Rattus norvegicus Ca5b Carbonic anhydrase 5B, mitochondrial

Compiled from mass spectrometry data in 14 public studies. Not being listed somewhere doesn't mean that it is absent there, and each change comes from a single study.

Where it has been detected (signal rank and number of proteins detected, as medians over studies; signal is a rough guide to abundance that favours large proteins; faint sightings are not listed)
• kidney tubules; no. 630 of 5900 (1 study)
• glomerulus; no. 790 of 6200 (1 study)
• kidney; no. 690 of 4000 (6 studies, 400 to 820)
• C6 cells; no. 760 of 1300 (1 study)
• prostate; no. 1400 of 3900 (1 study)
• bone marrow mesenchymal stromal cells; no. 2600 of 7300 (1 study)
• lung; no. 2700 of 7600 (2 studies, 2300 to 3000)
• NR8383 cells; no. 2400 of 6000 (1 study)
• skeletal muscle; no. 2100 of 3400 (1 study)
• atrial cardiomyocytes; no. 2700 of 4400 (1 study)
• submandibular gland; no. 2900 of 4700 (1 study)

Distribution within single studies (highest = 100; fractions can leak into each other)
• kidney 100, testis 12, lung 5
• kidney 100, skeletal muscle 34, lung 14, testis 6

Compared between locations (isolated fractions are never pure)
• kidney vs lung — Rattus norvegicus — 17x higher (n=8, technical repeats)
• kidney vs liver — Rattus norvegicus — quantified only in kidney (n=3)
• lung vs kidney — Rattus norvegicus — 7.8x lower (n=4)
• leg muscle vs kidney — Rattus norvegicus — 2.7x lower (n=4)
• testis vs kidney — Rattus norvegicus — 17x lower (n=4)